== Deinococcus radiodurans DR_0608 N-acetyltransferase domain-containing protein ==

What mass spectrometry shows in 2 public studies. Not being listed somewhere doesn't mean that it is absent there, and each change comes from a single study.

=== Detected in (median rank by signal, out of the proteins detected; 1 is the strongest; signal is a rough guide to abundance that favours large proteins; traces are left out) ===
* cultured cells | #720 of 1300 (2 studies, 510 to 930)

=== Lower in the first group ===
* 10 kGy ionizing radiation vs unirradiated, 1 h recovery, in Deinococcus radiodurans R1 cultures grown to exponential phase: quantified only in Sham 1 h (n=3)
* 10 kGy ionizing radiation vs unirradiated, 2 h recovery, in Deinococcus radiodurans R1 cultures grown to exponential phase: quantified only in Sham 2 h (n=3)